**RNA-binding protein PNO1 (PNO1) in Sus scrofa**

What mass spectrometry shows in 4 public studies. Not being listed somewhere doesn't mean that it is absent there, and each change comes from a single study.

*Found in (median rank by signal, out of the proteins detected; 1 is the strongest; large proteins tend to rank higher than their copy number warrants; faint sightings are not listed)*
pancreatic ductal organoids | #3200 of 8300 (1 study)
pancreas | #3900 of 6500 (2 studies, 3900 to 4000)

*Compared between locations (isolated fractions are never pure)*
jejunum vs proximal colon [gastrointestinal mucus of adult pig]: 1.4x lower (n=3)